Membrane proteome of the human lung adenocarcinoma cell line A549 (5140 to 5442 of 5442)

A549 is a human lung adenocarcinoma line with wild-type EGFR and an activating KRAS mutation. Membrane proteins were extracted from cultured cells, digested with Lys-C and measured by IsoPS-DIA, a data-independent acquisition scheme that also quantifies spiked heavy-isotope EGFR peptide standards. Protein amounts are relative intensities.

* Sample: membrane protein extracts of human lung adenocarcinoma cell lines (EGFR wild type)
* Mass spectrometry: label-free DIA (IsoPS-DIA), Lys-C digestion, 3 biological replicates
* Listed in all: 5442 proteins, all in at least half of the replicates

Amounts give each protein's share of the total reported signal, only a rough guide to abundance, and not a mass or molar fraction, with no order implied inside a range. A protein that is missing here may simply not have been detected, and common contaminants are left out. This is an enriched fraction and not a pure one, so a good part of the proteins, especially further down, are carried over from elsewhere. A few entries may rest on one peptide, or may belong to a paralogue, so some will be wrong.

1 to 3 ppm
* AAMP (Angio-associated migratory cell protein)
* ABAT (4-aminobutyrate aminotransferase, mitochondrial)
* ABCB1 (ATP-dependent translocase ABCB1)
* ACP6 (Lysophosphatidic acid phosphatase type 6)
* ACSS2 (Acetyl-coenzyme A synthetase, cytoplasmic)
* ADAM23 (Disintegrin and metalloproteinase domain-containing protein 23)
* ADAMTS12 (A disintegrin and metalloproteinase with thrombospondin motifs 12)
* ADCY5 (Adenylate cyclase type 5)
* ADGRG2 (Adhesion G-protein coupled receptor G2)
* AFAP1L2 (Actin filament-associated protein 1-like 2)
* AHCTF1 (Protein ELYS)
* AMACR (Alpha-methylacyl-CoA racemase)
* ANGEL1 (Protein angel homolog 1)
* AP1M2 (AP-1 complex subunit mu-2)
* AP5M1 (AP-5 complex subunit mu-1)
* ARHGAP29 (Rho GTPase-activating protein 29)
* ARHGAP8 (Rho GTPase-activating protein 8)
* ARHGEF12 (Rho guanine nucleotide exchange factor 12)
* ARVCF (Splicing regulator ARVCF)
* ATP2C2 (Calcium-transporting ATPase type 2C member 2)
* B4GALNT1 (Beta-1,4 N-acetylgalactosaminyltransferase 1)
* BCAS2 (Pre-mRNA-splicing factor SPF27)
* BEND3 (BEN domain-containing protein 3)
* BSDC1 (BSD domain-containing protein 1)
* BTF3L4 (Transcription factor BTF3 homolog 4)
* BTN3A2 (Butyrophilin subfamily 3 member A2)
* BTN3A3 (Butyrophilin subfamily 3 member A3)
* C11orf98 (Uncharacterized protein C11orf98)
* CAB39 (Calcium-binding protein 39)
* CALCRL (Calcitonin gene-related peptide type 1 receptor)
* CCDC137 (Coiled-coil domain-containing protein 137)
* CCNB1 (G2/mitotic-specific cyclin-B1)
* CCNT2 (Cyclin-T2)
* CDCA8 (Borealin)
* CDYL (Chromodomain Y-like protein)
* CEP78 (Centrosomal protein of 78 kDa)
* CERCAM (Inactive glycosyltransferase 25 family member 3)
* CFI (Complement factor I)
* CGN (Cingulin)
* CHRNA5/CHRNB3 (Neuronal acetylcholine receptor subunit alpha-5)
* CHSY3 (Chondroitin sulfate synthase 3)
* CHTF18 (Chromosome transmission fidelity protein 18 homolog)
* CLEC9A (C-type lectin domain family 9 member A)
* CNK3/IPCEF1/CNKSR3 (CNK3/IPCEF1 fusion protein)
* CNOT4 (CCR4-NOT transcription complex subunit 4)
* CNPY2 (Protein canopy homolog 2)
* COG6 (Conserved oligomeric Golgi complex subunit 6)
* CPSF4 (Cleavage and polyadenylation specificity factor subunit 4)
* CRYZL1 (Quinone oxidoreductase-like protein 1)
* CTCF (Transcriptional repressor CTCF)
* CTNNAL1 (Alpha-catulin)
* CUL7 (Cullin-7)
* CWF19L1 (CWF19-like protein 1)
* DCAF11 (DDB1- and CUL4-associated factor 11)
* DDX60L (Probable ATP-dependent RNA helicase DDX60-like)
* DGKD (Diacylglycerol kinase delta)
* DICER1 (Endoribonuclease Dicer)
* DIPK1B (Divergent protein kinase domain 1B)
* DOCK6 (Dedicator of cytokinesis protein 6)
* DRC7 (Dynein regulatory complex subunit 7)
* DYNLT1 (Dynein light chain Tctex-type 1)
* DYRK1A (Dual specificity tyrosine-phosphorylation-regulated kinase 1A)
* EED (Polycomb protein EED)
* EIF2B5 (Translation initiation factor eIF2B subunit epsilon)
* EIF2D (Eukaryotic translation initiation factor 2D)
* EVPL (Envoplakin)
* FAM50A (Protein FAM50A)
* FAM8A1 (Protein FAM8A1)
* FAU (Ubiquitin-like FUBI-ribosomal protein eS30 fusion protein)
* FBXO3 (F-box only protein 3)
* FBXO30 (F-box only protein 30)
* FGFR1 (Fibroblast growth factor receptor 1)
* FOSL2 (Fos-related antigen 2)
* FRMD6 (FERM domain-containing protein 6)
* FRRS1 (Ferric-chelate reductase 1)
* FRYL (Protein furry homolog-like)
* FXR2 (RNA-binding protein FXR2)
* GGPS1 (Geranylgeranyl pyrophosphate synthase)
* GNAO1 (Guanine nucleotide-binding protein G(o) subunit alpha)
* GRAMD1C (Protein Aster-C)
* GRB2 (Growth factor receptor-bound protein 2)
* GRB7 (Growth factor receptor-bound protein 7)
* GTF2H3 (General transcription factor IIH subunit 3)
* HAUS2 (HAUS augmin-like complex subunit 2)
* HJURP (Holliday junction recognition protein)
* HMGN1 (Non-histone chromosomal protein HMG-14)
* HPF1 (Histone PARylation factor 1)
* IFNAR2 (Interferon alpha/beta receptor 2)
* IFRD1 (Interferon-related developmental regulator 1)
* IL31RA (Interleukin-31 receptor subunit alpha)
* IMPDH1 (Inosine-5'-monophosphate dehydrogenase 1)
* INO80 (Chromatin-remodeling ATPase INO80)
* INPP1 (Inositol polyphosphate 1-phosphatase)
* IQCH (IQ domain-containing protein H)
* IRAK1 (Interleukin-1 receptor-associated kinase 1)
* JOSD1 (Josephin-1)
* KDELR2 (ER lumen protein-retaining receptor 2)
* KIAA1217 (Sickle tail protein homolog)
* KIF22 (Kinesin-like protein KIF22)
* KRIT1 (Krev interaction trapped protein 1)
* LRATD2 (Protein LRATD2)
* LRRC40 (Leucine-rich repeat-containing protein 40)
* LSAMP (Limbic system-associated membrane protein)
* LYPLA2 (Acyl-protein thioesterase 2)
* LYST (Lysosomal-trafficking regulator)
* MAP7D1 (MAP7 domain-containing protein 1)
* MAPK7 (Mitogen-activated protein kinase 7)
* MAPK8IP3 (C-Jun-amino-terminal kinase-interacting protein 3)
* MAPKAPK2 (MAP kinase-activated protein kinase 2)
* MARVELD3 (MARVEL domain-containing protein 3)
* MBD4 (Methyl-CpG-binding domain protein 4)
* MEN1 (Menin)
* MISP (Mitotic interactor and substrate of PLK1)
* MKLN1 (Muskelin)
* MLLT1 (Protein ENL)
* MORF4L1 (Mortality factor 4-like protein 1)
* MOV10 (Helicase MOV-10)
* MX1 (Interferon-induced GTP-binding protein Mx1)
* MYL6B (Myosin light chain 6B)
* NAGLU (Alpha-N-acetylglucosaminidase)
* NCDN (Neurochondrin)
* NCKIPSD (NCK-interacting protein with SH3 domain)
* NCOR1 (Nuclear receptor corepressor 1)
* NELFA (Negative elongation factor A)
* NIPAL3 (NIPA-like protein 3)
* NME6 (Nucleoside diphosphate kinase 6)
* NOSTRIN (Nostrin)
* NRK (Nik-related protein kinase)
* NSUN5P2 (Putative methyltransferase NSUN5C)
* OTUD7B (OTU domain-containing protein 7B)
* PBRM1 (Protein polybromo-1)
* PFDN5 (Prefoldin subunit 5)
* PHF14 (PHD finger protein 14)
* PHF3 (PHD finger protein 3)
* PHIP (PH-interacting protein)
* PLEKHA5 (Pleckstrin homology domain-containing family A member 5)
* PLXNA3 (Plexin-A3)
* PML (Protein PML)
* POFUT2 (GDP-fucose protein O-fucosyltransferase 2)
* POLA1 (DNA polymerase alpha catalytic subunit)
* POLDIP3 (Polymerase delta-interacting protein 3)
* PPIG (Peptidyl-prolyl cis-trans isomerase G)
* PPM1H (Protein phosphatase 1H)
* PPP4C (Serine/threonine-protein phosphatase 4 catalytic subunit)
* PRKCE (Protein kinase C epsilon type)
* PRKCH (Protein kinase C eta type)
* PRXL2C (Peroxiredoxin-like 2C)
* PTPN14 (Tyrosine-protein phosphatase non-receptor type 14)
* PXN (Paxillin)
* RAB11FIP1 (Rab11 family-interacting protein 1)
* RAB11FIP5 (Rab11 family-interacting protein 5)
* RALGAPA1 (Ral GTPase-activating protein subunit alpha-1)
* RBM15 (RNA-binding protein 15)
* RELA (Transcription factor p65)
* RGS9 (Regulator of G-protein signaling 9)
* RHBDL2 (Rhomboid-related protein 2)
* RPL36AL (Ribosomal protein eL42-like)
* RRP36 (Ribosomal RNA processing protein 36 homolog)
* RTTN (Rotatin)
* SACS (Sacsin)
* SAMD9 (Sterile alpha motif domain-containing protein 9)
* SCRN1 (Secernin-1)
* SERPINB9 (Serpin B9)
* SH3PXD2B (SH3 and PX domain-containing protein 2B)
* SHCBP1 (SHC SH2 domain-binding protein 1)
* SLC25A33 (Solute carrier family 25 member 33)
* SLC25A36 (Solute carrier family 25 member 36)
* SLC35G1 (Solute carrier family 35 member G1)
* SLC35G2 (Solute carrier family 35 member G2)
* SMARCA4 (SWI/SNF-related matrix-associated actin-dependent regulator of chromatin subfamily A member 4)
* SMARCAL1 (SWI/SNF-related matrix-associated actin-dependent regulator of chromatin subfamily A-like protein 1)
* SMPD1 (Sphingomyelin phosphodiesterase)
* SNF8 (Vacuolar-sorting protein SNF8)
* SOS2 (Son of sevenless homolog 2)
* SPIRE1 (Protein spire homolog 1)
* SPRING1 (SREBP regulating gene protein)
* SULF2 (Extracellular sulfatase Sulf-2)
* SULT1A1 (Sulfotransferase 1A1)
* SYNJ1 (Synaptojanin-1)
* SYT7 (Synaptotagmin-7)
* SYTL2 (Synaptotagmin-like protein 2)
* TDP1 (Tyrosyl-DNA phosphodiesterase 1)
* TJP2 (Tight junction protein 2)
* TLCD1 (TLC domain-containing protein 1)
* TMA16 (Translation machinery-associated protein 16)
* TMBIM1 (Protein lifeguard 3)
* TMED8 (Protein TMED8)
* TMEM184B (Transmembrane protein 184B)
* TRIOBP (TRIO and F-actin-binding protein)
* TSC1 (Hamartin)
* TTC21B (Tetratricopeptide repeat protein 21B)
* TTC28 (Tetratricopeptide repeat protein 28)
* TTPAL (Alpha-tocopherol transfer protein-like)
* UBL5 (Ubiquitin-like protein 5)
* URGCP (Up-regulator of cell proliferation)
* VASN (Vasorin)
* VILL (Villin-like protein)
* VPS33A (Vacuolar protein sorting-associated protein 33A)
* VPS8 (Vacuolar protein sorting-associated protein 8 homolog)
* WDR59 (GATOR2 complex protein WDR59)
* ZFYVE26 (Zinc finger FYVE domain-containing protein 26)
* ZNF598 (E3 ubiquitin-protein ligase ZNF598)
* ZNFX1 (NFX1-type zinc finger-containing protein 1)

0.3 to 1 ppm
* ACTL6A (Actin-like protein 6A)
* ADPRS (ADP-ribosylhydrolase ARH3)
* ANXA8L1 (Annexin A8-like protein 1)
* ARHGEF11 (Rho guanine nucleotide exchange factor 11)
* BCR (Breakpoint cluster region protein)
* BRD8 (Bromodomain-containing protein 8)
* BTN3A1 (Butyrophilin subfamily 3 member A1)
* CAMSAP2 (Calmodulin-regulated spectrin-associated protein 2)
* CBLB (E3 ubiquitin-protein ligase CBL-B)
* CDK5RAP2 (CDK5 regulatory subunit-associated protein 2)
* CEP170B (Centrosomal protein of 170 kDa protein B)
* DLG3 (Disks large homolog 3)
* DTX3L (E3 ubiquitin-protein ligase DTX3L)
* ECHDC3 (Enoyl-CoA hydratase domain-containing protein 3, mitochondrial)
* ELOVL4 (Very long chain fatty acid elongase 4)
* ERAP2 (Endoplasmic reticulum aminopeptidase 2)
* ESYT3 (Extended synaptotagmin-3)
* EYA3 (Protein phosphatase EYA3)
* FAAH (Fatty-acid amide hydrolase 1)
* FAM120B (Constitutive coactivator of peroxisome proliferator-activated receptor gamma)
* FGFR2 (Fibroblast growth factor receptor 2)
* FTO (Alpha-ketoglutarate-dependent dioxygenase FTO)
* GEMIN2 (Gem-associated protein 2)
* GFRA1 (GDNF family receptor alpha-1)
* GNA14 (Guanine nucleotide-binding protein subunit alpha-14)
* GPRIN2 (G protein-regulated inducer of neurite outgrowth 2)
* HAS2 (Hyaluronan synthase 2)
* HPS5 (BLOC-2 complex member HPS5)
* IGFBP2 (Insulin-like growth factor-binding protein 2)
* IL17RA (Interleukin-17 receptor A)
* INPP4B (Inositol polyphosphate 4-phosphatase type II)
* ITPRIPL2 (Inositol 1,4,5-trisphosphate receptor-interacting protein-like 2)
* KIF2C (Kinesin-like protein KIF2C)
* L1RE1 (LINE-1 retrotransposable element ORF1 protein)
* MAP1S (Microtubule-associated protein 1S)
* MBD2 (Methyl-CpG-binding domain protein 2)
* MBD3 (Methyl-CpG-binding domain protein 3)
* MBNL2 (Muscleblind-like protein 2)
* MDC1 (Mediator of DNA damage checkpoint protein 1)
* MEF2A/MEF2C/MEF2D (Myocyte-specific enhancer factor 2A)
* METAP1 (Methionine aminopeptidase 1)
* MPZL3 (Myelin protein zero-like protein 3)
* MSTO1 (Protein misato homolog 1)
* MTMR12 (Myotubularin-related protein 12)
* NAT1 (Arylamine N-acetyltransferase 1)
* NEMP1 (Nuclear envelope integral membrane protein 1)
* NOS1AP (Carboxyl-terminal PDZ ligand of neuronal nitric oxide synthase protein)
* NSA2 (Ribosome biogenesis protein NSA2 homolog)
* OLR1 (Oxidized low-density lipoprotein receptor 1)
* ORC6 (Origin recognition complex subunit 6)
* P2RY6 (P2Y purinoceptor 6)
* PAG1 (Phosphoprotein associated with glycosphingolipid-enriched microdomains 1)
* PCIF1 (mRNA (2'-O-methyladenosine-N(6)-)-methyltransferase)
* PHF6 (PHD finger protein 6)
* PLEK2 (Pleckstrin-2)
* PPP2R5C (Serine/threonine-protein phosphatase 2A 56 kDa regulatory subunit gamma isoform)
* PPP4R3B (Serine/threonine-protein phosphatase 4 regulatory subunit 3B)
* PRELID1 (PRELI domain-containing protein 1, mitochondrial)
* PRKCZ (Protein kinase C zeta type)
* RIN1 (Ras and Rab interactor 1)
* RPS6KB1 (Ribosomal protein S6 kinase beta-1)
* SEMG1 (Semenogelin-1)
* SEPTIN8 (Septin-8)
* SETD1A (Histone-lysine N-methyltransferase SETD1A)
* SLC39A8 (Metal cation symporter ZIP8)
* SLCO4C1 (Solute carrier organic anion transporter family member 4C1)
* SMYD3 (Histone-lysine N-methyltransferase SMYD3)
* SPECC1L (Cytospin-A)
* SPRED2 (Sprouty-related, EVH1 domain-containing protein 2)
* SPTBN2 (Spectrin beta chain, non-erythrocytic 2)
* SPTLC3 (Serine palmitoyltransferase 3)
* SRD5A1 (3-oxo-5-alpha-steroid 4-dehydrogenase 1)
* SYNM (Synemin)
* TAF9B (Transcription initiation factor TFIID subunit 9B)
* TARBP2 (RISC-loading complex subunit TARBP2)
* TGFBRAP1 (Transforming growth factor-beta receptor-associated protein 1)
* TJP3 (Tight junction protein ZO-3)
* TTF2 (Transcription termination factor 2)
* TTLL12 (Tubulin--tyrosine ligase-like protein 12)
* TYK2 (Non-receptor tyrosine-protein kinase TYK2)
* UST (Uronyl 2-sulfotransferase)
* VPS13D (Intermembrane lipid transfer protein VPS13D)
* VTCN1 (V-set domain-containing T-cell activation inhibitor 1)
* WDR37 (WD repeat-containing protein 37)
* WDR45 (WD repeat domain phosphoinositide-interacting protein 4)
* WDR55 (WD repeat-containing protein 55)
* WRNIP1 (ATPase WRNIP1)
* ZC3H14 (Zinc finger CCCH domain-containing protein 14)

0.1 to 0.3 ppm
* CAMP (Cathelicidin antimicrobial peptide)
* CRYBG3 (Very large A-kinase anchor protein)
* DAND5 (DAN domain family member 5)
* EIF3F (Eukaryotic translation initiation factor 3 subunit F)
* MECP2 (Methyl-CpG-binding protein 2)
* PLCG2 (1-phosphatidylinositol 4,5-bisphosphate phosphodiesterase gamma-2)
* PRAG1 (Inactive tyrosine-protein kinase PRAG1)
* TMEM30CP (Cell cycle control protein 50C)
* TOX3/TOX4/TOX (TOX high mobility group box family member 3)
* TPT1 (Translationally-controlled tumor protein)

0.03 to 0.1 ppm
* CLIP2 (CAP-Gly domain-containing linker protein 2)

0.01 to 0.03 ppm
* HMBS (Porphobilinogen deaminase)